## IP12392p (Dmel\CG31436) in Drosophila melanogaster

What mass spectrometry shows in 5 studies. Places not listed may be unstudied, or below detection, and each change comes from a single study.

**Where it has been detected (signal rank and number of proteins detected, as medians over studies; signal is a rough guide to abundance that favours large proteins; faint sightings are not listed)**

  S2R+ cells; rank 1900 of 4200 (1 study)
  head; rank 2500 of 5300 (3 studies, 2200 to 3300)
  larva; rank 3000 of 5000 (1 study)
  prepupa; rank 3700 of 6900 (1 study)